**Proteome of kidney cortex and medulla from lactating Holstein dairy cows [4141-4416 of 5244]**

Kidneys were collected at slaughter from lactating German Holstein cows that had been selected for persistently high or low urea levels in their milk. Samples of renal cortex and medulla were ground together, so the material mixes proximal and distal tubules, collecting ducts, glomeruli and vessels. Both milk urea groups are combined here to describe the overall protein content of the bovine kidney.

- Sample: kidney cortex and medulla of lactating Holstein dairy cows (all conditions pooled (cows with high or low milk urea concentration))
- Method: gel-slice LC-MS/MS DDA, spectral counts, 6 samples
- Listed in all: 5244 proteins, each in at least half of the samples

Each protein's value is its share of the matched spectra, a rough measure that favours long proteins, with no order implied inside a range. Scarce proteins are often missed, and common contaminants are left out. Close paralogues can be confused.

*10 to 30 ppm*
gene	description
A0A3Q1LLF3	BolA family member 3
A0A3Q1M7N8	Small integral membrane protein 26
A0A7S6NJ34	MHC class I antigen
A0A7S6NJ49	MHC class I antigen
A0A7S6SP71	MHC class I antigen
ABCA4	Retinal-specific phospholipid-transporting ATPase ABCA4
ABCD4	ATP binding cassette subfamily D member 4
ADISSP	Adipose-secreted signaling protein
AFG1L	AFG1-like ATPase
ALG12	Mannosyltransferase
ANO9	Anoctamin
AP3S1	AP-3 complex subunit sigma-1
AP5B1	AP-5 complex subunit beta-1
ARAF	non-specific serine/threonine protein kinase
ARFGAP3	ADP-ribosylation factor GTPase-activating protein 3
ARFIP2	Arfaptin-2
ARHGAP12	Rho GTPase activating protein 12
ARMCX2	Armadillo repeat containing X-linked 2
ARSA	Arylsulfatase A
ATG5	Autophagy protein 5
ATP6AP2	Renin receptor
AZGP1	Zinc-alpha-2-glycoprotein
B3GAT3	Galactosylgalactosylxylosylprotein 3-beta-glucuronosyltransferase
B4GALT1	Beta-1,4-galactosyltransferase 1
BASP1	Brain acid soluble protein 1
BCO2	Carotenoid-cleaving dioxygenase, mitochondrial
BOLA-DQB1	MHC class II antigen
BSDC1	BSD domain-containing protein 1
C8A	Complement C8 alpha chain
CA1	Carbonic anhydrase 1
CD63	CD63 antigen
CDK4	Cyclin-dependent kinase 4
CGN1	Conglutinin
CHM	Rab proteins geranylgeranyltransferase component A
CLN5	Bis(monoacylglycero)phosphate synthase CLN5
CMTM6	CKLF like MARVEL transmembrane domain containing 6
CNOT10	CCR4-NOT transcription complex subunit 10
CNPY3	Protein canopy homolog 3
COG4	Conserved oligomeric Golgi complex subunit 4
COL12	Type XII collagen NC1 domain long type splicing isoform
COL1A2	Collagen alpha-2(I) chain
COX16	Cytochrome c oxidase assembly protein COX16 homolog, mitochondrial
CPS1	Carbamoyl-phosphate synthase [ammonia], mitochondrial
CRB2	Crumbs cell polarity complex component 2
CRELD1	Protein disulfide isomerase CRELD1
CRIP1	Cysteine-rich protein 1
CTNNAL1	Alpha-catulin
CYTH3	Cytohesin 3
DCAF1	DDB1- and CUL4-associated factor 1
DIO1	Iodothyronine deiodinase
DNAAF10	Dynein axonemal assembly factor 10
DNAH3	Dynein axonemal heavy chain 3
DNAJC30	DnaJ homolog subfamily C member 30, mitochondrial
DPM3	Dolichol-phosphate mannosyltransferase subunit 3
DQA	DQA protein
DTD2	D-aminoacyl-tRNA deacylase 2
EFHB	EF-hand domain-containing family member B
EFNB2	Ephrin-B2
EGLN1	hypoxia-inducible factor-proline dioxygenase
ELP6	Elongator complex protein 6
EMC9	ER membrane protein complex subunit 9
ENTPD1	Ectonucleoside triphosphate diphosphohydrolase 1
ERBIN	Erbin
ERGIC2	Endoplasmic reticulum-Golgi intermediate compartment protein
EXOSC2	Exosome complex component RRP4
FABP6	Gastrotropin
FAM120C	Family with sequence similarity 120 member C
FAM241B	Family with sequence similarity 241 member B
FBXL20	F-box/LRR-repeat protein 20
FBXW9	F-box/WD repeat-containing protein 9
FCHSD1	ArfGAP with RhoGAP domain, ankyrin repeat and PH domain 3
FDX2	Ferredoxin-2, mitochondrial
FGFR1OP2	FGFR1 onco partner 2
FGL1	Fibrinogen-like protein 1
FHIP1B	FHF complex subunit HOOK-interacting protein 1B
FHIP2A	FHF complex subunit HOOK interacting protein 2A
FITM2	Acyl-coenzyme A diphosphatase FITM2
FMNL2	Formin-like protein 2
FOXK1	Forkhead box protein K1
FRMD3	FERM domain-containing protein 3
FRYL	FRY like transcription coactivator
GABARAPL1	Gamma-aminobutyric acid receptor-associated protein-like 1
GAN	Gigaxonin
GATC	Glutamyl-tRNA(Gln) amidotransferase subunit C, mitochondrial
GBA2	Non-lysosomal glucosylceramidase
GDPGP1	GDP-D-glucose phosphorylase 1
GET1	Guided entry of tail-anchored proteins factor 1
GIMAP4	GTPase, IMAP family member 4
GLB1L	Galactosidase beta 1 like
GNG5	Guanine nucleotide-binding protein G(I)/G(S)/G(O) subunit gamma-5
GON7	EKC/KEOPS complex subunit GON7
GPAM	Glycerol-3-phosphate acyltransferase 1, mitochondrial
GPN1	GPN-loop GTPase 1
GPR107	G protein-coupled receptor 107
GPRC5C	G-protein coupled receptor family C group 5 member C
GRK4	G protein-coupled receptor kinase
H2AC20	Histone H2A type 2-C
H2AZ1	Histone H2A.Z
HEATR3	HEAT repeat containing 3
HSPA14	Heat shock 70 kDa protein 14
HSPA4L	Heat shock 70 kDa protein 4L
HSPB8	Heat shock protein beta-8
IFT122	Intraflagellar transport protein 122 homolog
IGFBP4	Insulin-like growth factor-binding protein 4
IGSF5	Immunoglobulin superfamily member 5
IREB2	Iron-responsive element-binding protein 2
IRF3	Interferon regulatory factor 3
ITIH3	Inter-alpha-trypsin inhibitor heavy chain H3
KDELR2	ER lumen protein-retaining receptor 2
KEAP1	Kelch-like ECH-associated protein 1
LAS1L	LAS1 like ribosome biosis factor
LEMD2	LEM domain nuclear envelope protein 2
LLGL1	Lethal(2) giant larvae protein homolog 1
LOC112446693	lysozyme
LOC508098	Artiodactyl-specific sub-telomeric protein
LOC528040	Complement C3
LRRC19	Leucine rich repeat containing 19
LRRC20	Leucine rich repeat containing 20
LRSAM1	Leucine rich repeat and sterile alpha motif containing 1
LSM14A	Protein LSM14 homolog A
LSM7	LSM7 homolog, U6 small nuclear RNA and mRNA degradation associated
LYRM7	Complex III assembly factor LYRM7
MAD1L1	Mitotic spindle assembly checkpoint protein MAD1
MAP3K5	mitogen-activated protein kinase kinase kinase
MCM6	DNA replication licensing factor MCM6
ME1	Malic enzyme
MRAS	MRAS protein
MROH8	Maestro heat like repeat family member 8
MRPS24	Small ribosomal subunit protein uS3m
MTHFR	Methylenetetrahydrofolate reductase (NADPH)
MTR	Methionine synthase
MUC1	Mucin-1
MVB12A	Multivesicular body subunit 12A
MYH4	Myosin heavy chain 4
NCK2	NCK adaptor protein 2
NDEL1	Nuclear distribution protein nudE-like 1
NDRG4	NDRG family member 4
NEMF	Ribosome quality control complex subunit NEMF
NEU1	Sialidase-1
NHSL3	NHS like 3
NME7	Nucleoside diphosphate kinase homolog 7
NOCT	Nocturnin
NPR1	Guanylate cyclase
NRM	Nurim
NT5DC2	5'-nucleotidase domain containing 2
NUDT17	m7GpppN-mRNA hydrolase NUDT17
NUP37	Nucleoporin Nup37
OS9	Protein OS-9
OSBPL3	Oxysterol-binding protein
OTULIN	LOC508963 protein
OXR1	Oxidation resistance protein 1
P2RX4	P2X purinoceptor 4
PDE6D	Retinal rod rhodopsin-sensitive cGMP 3',5'-cyclic phosphodiesterase subunit delta
PDPK1	3-phosphoinositide-dependent protein kinase 1
PDS5A	PDS5 cohesin associated factor A
PEF1	Peflin
PHAF1	Phagosome assembly factor 1
PHKB	Phosphorylase b kinase regulatory subunit
PHYKPL	5-phosphohydroxy-L-lysine phospho-lyase
PIGK	GPI-anchor transamidase
PKD2	Polycystin-2
PKHD1L1	Fibrocystin-L
PKP1	Plakophilin-1
PKP2	Plakophilin-2
PLEKHO2	Pleckstrin homology domain-containing family O member 2
POLR1C	DNA-directed RNA polymerases I and III subunit RPAC1
POLR2G	DNA-directed RNA polymerase II subunit RPB7
PPP1R2	Protein phosphatase inhibitor 2
PPP2R5D	PPP2R5D protein
PRKAG2	Protein kinase AMP-activated non-catalytic subunit gamma 2
PRKDC	DNA-dependent protein kinase catalytic subunit
PRPF3	U4/U6 small nuclear ribonucleoprotein Prp3
PSMG4	Proteasome assembly chaperone 4
PUM2	Pumilio RNA binding family member 2
PUS10	tRNA pseudouridine synthase Pus10
PYCR2	Pyrroline-5-carboxylate reductase 2
Q08DM5	Protein C19orf12 homolog
Q1LZF3	UPF0449 protein C19orf25 homolog
Q27996	Lysozyme C, tracheal isozyme
Q4JH16	Myosin heavy chain isoform SMA
QSOX2	Sulfhydryl oxidase
RAB27A	small monomeric GTPase
RAB31	RAB31, member RAS onco family
RAB33B	small monomeric GTPase
RAC3	small monomeric GTPase
RALGAPA2	Ral GTPase activating protein catalytic subunit alpha 2
RBM22	Pre-mRNA-splicing factor RBM22
RCSD1	CapZ-interacting protein
RMDN2	Regulator of microtubule dynamics protein 2
RNF135	E3 ubiquitin-protein ligase RNF135
RNF14	E3 ubiquitin-protein ligase RNF14
RNF185	E3 ubiquitin-protein ligase RNF
RNMT	mRNA cap guanine-N(7) methyltransferase
ROMO1	Reactive oxygen species modulator 1
RPAP1	RNA polymerase II-associated protein 1
RPAP3	RNA polymerase II-associated protein 3
RRM2B	ribonucleoside-diphosphate reductase
RWDD1	RWD domain-containing protein 1
RYR3	Ryanodine receptor 3
S100A9	Protein S100-A9
SAA4	Serum amyloid A-4 protein
SBF1	SET binding factor 1
SERPINA10	SERPINA10 protein
SERPINA7	Thyroxine-binding globulin
SETD2	Histone-lysine N-methyltransferase SETD2
SGCD	Sarcoglycan delta
SGK2	non-specific serine/threonine protein kinase
SH3TC1	SH3 domain and tetratricopeptide repeats 1
SHOC2	Leucine-rich repeat protein SHOC-2
SIGMAR1	Sigma non-opioid intracellular receptor 1
SLC16A4	SLC16A4 protein
SLC2A11	Solute carrier family 2 member 11
SLC34A1	Sodium-dependent phosphate transport protein 2A
SLC35B2	Adenosine 3'-phospho 5'-phosphosulfate transporter 1
SLC38A3	Solute carrier family 38 member 3
SLC4A1AP	Solute carrier family 4 member 1 adaptor protein
SLC5A11	Sodium/myo-inositol cotransporter 2
SLC9A3R2	Solute carrier family 9 (Sodium/hydrogen exchanger), member 3 regulator 2
SMAD3	Mothers against decapentaplegic homolog
SMAP1	Small ArfGAP 1
SMARCE1	SWI/SNF-related matrix-associated actin-dependent regulator of chromatin subfamily E member 1
SMDT1	Essential MCU regulator, mitochondrial
SMPD4	Sphingomyelin phosphodiesterase 4
SMYD5	Protein-lysine N-trimethyltransferase SMYD5
SNRNP40	U5 small nuclear ribonucleoprotein 40 kDa protein
SNRPG	Small nuclear ribonucleoprotein G
SNX18	Sorting nexin
SRPRA	Signal recognition particle receptor subunit alpha
SRRM1	Serine/arginine repetitive matrix protein 1
SRRM2	Serine/arginine repetitive matrix 2
SRSF11	Serine and arginine rich splicing factor 11
STARD7	StAR-related lipid transfer protein 7, mitochondrial
STIM1	Stromal interaction molecule 1
STK38	Serine/threonine-protein kinase 38
STK4	Serine/threonine-protein kinase 4
STMN1	Stathmin
STX16	Syntaxin-16
SUMO3	Small ubiquitin-related modifier 3
SVIL	Supervillin
SYVN1	E3 ubiquitin-protein ligase synoviolin
TAB1	TGF-beta-activated kinase 1 and MAP3K7-binding protein 1
TANC1	Tetratricopeptide repeat, ankyrin repeat and coiled-coil containing 1
TBC1D15	TBC1 domain family member 15
TBC1D5	TBC1 domain family member 5
TBCK	TBC domain-containing protein kinase-like protein
THOC2	THO complex subunit 2
TIMM22	Mitochondrial import inner membrane translocase subunit Tim22
TIMM8B	Mitochondrial import inner membrane translocase subunit Tim8 B
TMED3	Transmembrane emp24 protein transport domain containing 3
TMED8	Transmembrane p24 trafficking protein family member 8
TMEM126B	Transmembrane protein 126B
TMEM134	Transmembrane protein 134
TMEM141	Transmembrane protein 141
TMEM186	Transmembrane protein 186
TMEM214	Transmembrane protein 214
TMEM238	Transmembrane protein 238
TMEM245	Transmembrane protein 245
TOMM5	Mitochondrial import receptor subunit TOM5 homolog
TPX2	Targeting protein for Xklp2
TRIM56	E3 ubiquitin-protein ligase TRIM56
TRMT1L	tRNA (guanine(27)-N(2))-dimethyltransferase
TTC27	Tetratricopeptide repeat protein 27
TTC9	Tetratricopeptide repeat protein 9A
UAP1	UDP-N-acetylhexosamine pyrophosphorylase
UBE2Q1	Ubiquitin conjugating enzyme E2 Q1
VPS39	VPS39 subunit of HOPS complex
WDR5	WD repeat-containing protein 5
WDR7	WD repeat-containing protein 7
WDR82	WD repeat-containing protein 82
XRCC4	DNA repair protein XRCC4
YIPF4	Protein YIPF
YTHDF2	YTH domain-containing family protein 2
ZC3HAV1	Zinc finger CCCH-type containing, antiviral 1
ZNF197	Zinc finger protein 197
ZNF407	Zinc finger protein 407
ZNG1A	Zn regulated GTPase metalloprotein activator 1